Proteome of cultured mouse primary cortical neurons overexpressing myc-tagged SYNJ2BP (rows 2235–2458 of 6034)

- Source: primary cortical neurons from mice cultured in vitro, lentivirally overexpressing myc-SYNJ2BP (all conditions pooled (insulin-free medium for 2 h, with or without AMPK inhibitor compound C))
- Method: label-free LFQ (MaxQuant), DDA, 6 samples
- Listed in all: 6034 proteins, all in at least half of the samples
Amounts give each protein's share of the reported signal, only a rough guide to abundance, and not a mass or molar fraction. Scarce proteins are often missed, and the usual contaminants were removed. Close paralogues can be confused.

2235. Timm17b: 72 ppm
2236. Czib: 72 ppm
2237. Rph3a: 72 ppm
2238. Fads1: 72 ppm
2239. Atg3: 72 ppm
2240. Dnaja3: 72 ppm
2241. Agap1: 72 ppm
2242. Mrpl38: 72 ppm
2243. Usp10: 72 ppm
2244. Nup54: 72 ppm
2245. Madd: 71 ppm
2246. Trip12: 71 ppm
2247. Znf428: 71 ppm
2248. Psd: 71 ppm
2249. Mrpl40: 71 ppm
2250. Clint1: 71 ppm
2251. Ppp5c: 71 ppm
2252. Clic4: 71 ppm
2253. Stk39: 71 ppm
2254. Flot2: 71 ppm
2255. Mtres1: 71 ppm
2256. Dcc: 71 ppm
2257. Gcn1: 71 ppm
2258. Dhcr24: 71 ppm
2259. Maneal: 71 ppm
2260. Rps6kb1/Rps6kb2: 71 ppm
2261. Osgep: 71 ppm
2262. Bag1: 71 ppm
2263. Atcay: 71 ppm
2264. Jup: 71 ppm
2265. Tcerg1: 71 ppm
2266. Kpna6: 70 ppm
2267. Nploc4: 70 ppm
2268. Acss1: 70 ppm
2269. Acyp1: 70 ppm
2270. Vat1l: 70 ppm
2271. Mblac2: 70 ppm
2272. Rbm22: 70 ppm
2273. Hook3: 70 ppm
2274. Pitpnb: 70 ppm
2275. Vps26a: 70 ppm
2276. Ddx46: 70 ppm
2277. Eml1: 70 ppm
2278. Bcl11b: 70 ppm
2279. Arl4c: 70 ppm, seen in 4 of 6
2280. Ciapin1: 70 ppm
2281. Bola1: 70 ppm
2282. Arl1: 70 ppm
2283. Ugp2: 70 ppm
2284. Snx1: 70 ppm
2285. Erlec1: 70 ppm
2286. Kif3a: 70 ppm
2287. Add3: 70 ppm
2288. Stk24: 70 ppm
2289. Tbc1d10b: 69 ppm
2290. Rab33a: 69 ppm
2291. Wbp11: 69 ppm
2292. Lsm12: 69 ppm
2293. Dhx30: 69 ppm
2294. Diaph1: 69 ppm
2295. Nefm: 69 ppm
2296. Mvk: 69 ppm
2297. Polr2b: 69 ppm
2298. Nup62: 69 ppm
2299. Ephb2: 69 ppm
2300. Rnmt: 69 ppm
2301. Ecpas: 69 ppm
2302. Epha5: 69 ppm
2303. Ncbp1: 69 ppm
2304. Spin1: 69 ppm
2305. Npc1: 69 ppm
2306. Bcl7a: 69 ppm
2307. Eif2b4: 69 ppm
2308. Zc3h18: 69 ppm
2309. Itm2b: 69 ppm
2310. Adissp: 69 ppm
2311. Pcna: 69 ppm
2312. Pcbp3: 69 ppm
2313. Ddt: 69 ppm
2314. Vmp1: 69 ppm
2315. Akt1s1: 68 ppm
2316. Caskin1: 68 ppm
2317. Wdfy1: 68 ppm
2318. Nif3l1: 68 ppm
2319. Mix23: 68 ppm
2320. Lamtor2: 68 ppm
2321. Mrpl23: 68 ppm
2322. Rab8b: 68 ppm
2323. Phf14: 68 ppm
2324. Sdc3: 68 ppm
2325. Nrbp1: 68 ppm
2326. Adar: 68 ppm
2327. Hagh: 68 ppm
2328. Robo2: 68 ppm
2329. Hibch: 68 ppm
2330. Gas7: 68 ppm
2331. Eci2: 68 ppm
2332. Akap8: 68 ppm
2333. Mlf2: 68 ppm
2334. Lman2l: 67 ppm
2335. Tpp1: 67 ppm
2336. Lcmt1: 67 ppm
2337. Rims1: 67 ppm
2338. Cers1: 67 ppm
2339. Acot1: 67 ppm
2340. Vgf: 67 ppm
2341. Clpx: 67 ppm
2342. Yy1/Yy2: 67 ppm
2343. Gdap2: 67 ppm
2344. Bcan: 67 ppm
2345. Vamp7: 67 ppm
2346. Wdr82: 67 ppm
2347. Sirt2: 67 ppm
2348. Prpf3: 67 ppm
2349. Abhd6: 67 ppm
2350. Creb1/Crem: 67 ppm
2351. Suclg2: 67 ppm
2352. Wdr19: 67 ppm, seen in 3 of 6
2353. Nfib: 67 ppm
2354. Rmc1: 67 ppm
2355. Enah: 67 ppm
2356. Pitpnm1: 67 ppm
2357. Ei24: 67 ppm
2358. Itfg1: 67 ppm
2359. Aldh9a1: 67 ppm
2360. Ppp1r8: 67 ppm
2361. Mrpl46: 67 ppm
2362. Taco1: 66 ppm
2363. Bckdhb: 66 ppm
2364. Mrpl4: 66 ppm
2365. Nat10: 66 ppm
2366. Vasp: 66 ppm
2367. Entpd6: 66 ppm
2368. Acsl1: 66 ppm
2369. Ppp2r5b: 66 ppm
2370. Glipr2: 66 ppm
2371. Drg1: 66 ppm
2372. Nipa1: 66 ppm
2373. Jam3: 66 ppm
2374. Kcnd2: 66 ppm
2375. Syngap1: 66 ppm
2376. Brd3: 66 ppm
2377. Spns1: 66 ppm
2378. Ppm1b: 66 ppm
2379. Mthfd1l: 66 ppm
2380. Nenf: 66 ppm
2381. Pdcd10: 66 ppm
2382. Pigt: 66 ppm
2383. Smchd1: 66 ppm
2384. Vcl: 66 ppm
2385. Adap1: 66 ppm
2386. Lrrfip1: 66 ppm
2387. Smarcd3: 66 ppm
2388. Cyp46a1: 66 ppm
2389. Rnf17: 65 ppm
2390. Bcl11a: 65 ppm
2391. Ralyl: 65 ppm
2392. Ptprk: 65 ppm
2393. Map2k6: 65 ppm
2394. Acad8: 65 ppm
2395. Ephx1: 65 ppm
2396. Scpep1: 65 ppm
2397. Decr1: 65 ppm
2398. Ids: 65 ppm
2399. Ube2z: 65 ppm
2400. Ikbkb: 65 ppm, seen in 5 of 6
2401. Slc7a1: 65 ppm
2402. Mrpl1: 65 ppm
2403. Larp1: 65 ppm
2404. Cyb5r1: 65 ppm
2405. Plcg1: 65 ppm
2406. Supt5h: 65 ppm
2407. Eif4ebp2: 65 ppm
2408. Wdr18: 65 ppm
2409. Capns1: 65 ppm
2410. Mcat: 65 ppm
2411. Gng12: 65 ppm
2412. Cwc15: 65 ppm
2413. Tom1: 65 ppm
2414. Abcf1: 65 ppm
2415. Epb41l2: 65 ppm
2416. Nit2: 65 ppm
2417. Sacs: 64 ppm
2418. Tmeff1: 64 ppm
2419. Scg3: 64 ppm
2420. Ppil3: 64 ppm
2421. Mrps7: 64 ppm
2422. Ddx39a: 64 ppm
2423. Rbm15b: 64 ppm
2424. Nmt2: 64 ppm
2425. Dip2c: 64 ppm
2426. Strn: 64 ppm
2427. Vac14: 64 ppm
2428. Tbce: 64 ppm
2429. Tmem87a: 64 ppm
2430. Nup98: 64 ppm
2431. Lin7a: 64 ppm
2432. Nt5dc2: 64 ppm
2433. Ptprf: 64 ppm
2434. Cnot2: 64 ppm
2435. Ipo4: 64 ppm
2436. Mcrip1: 64 ppm
2437. Rab39b: 64 ppm
2438. Ppp6r3: 64 ppm
2439. Ggh: 64 ppm
2440. Trrap: 64 ppm
2441. Nt5c: 64 ppm
2442. Tcea1: 64 ppm
2443. Itgav: 64 ppm
2444. Rgs7: 64 ppm
2445. Ptcd3: 64 ppm
2446. Pnpla8: 64 ppm
2447. Osbpl2: 63 ppm
2448. Smpd4: 63 ppm
2449. Mrps33: 63 ppm
2450. Pdzd8: 63 ppm
2451. Rgma: 63 ppm
2452. Eif2b5: 63 ppm
2453. Ecsit: 63 ppm
2454. Slc25a46: 63 ppm
2455. Nae1: 63 ppm
2456. Sdcbp: 63 ppm
2457. Ubl5: 63 ppm
2458. Myt1l: 63 ppm